# BT_3467 – Putatuve glycosylhydrolase in Bacteroides thetaiotaomicron [Q8A239]

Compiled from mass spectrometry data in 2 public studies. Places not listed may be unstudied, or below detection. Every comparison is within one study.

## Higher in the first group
egg-white protein vs glucose as sole carbon source, in Bacteroides thetaiotaomicron VPI-5482 cultures in minimal medium: quantified only in Egg white (n=3)
mucin vs glucose as sole carbon source, in Bacteroides thetaiotaomicron VPI-5482 cultures in minimal medium: quantified only in Mucin (n=3)
soy protein vs glucose as sole carbon source, in Bacteroides thetaiotaomicron VPI-5482 cultures in minimal medium: quantified only in Soy protein (n=3)
rokA (glucokinase) deletion vs wild type, in whole cells of Bacteroides thetaiotaomicron VPI-5482: 3.8-fold (n=5)
rokA deletion in ppGpp0 background vs ppGpp0 alone, in whole cells of Bacteroides thetaiotaomicron VPI-5482: 5.3-fold (n=6)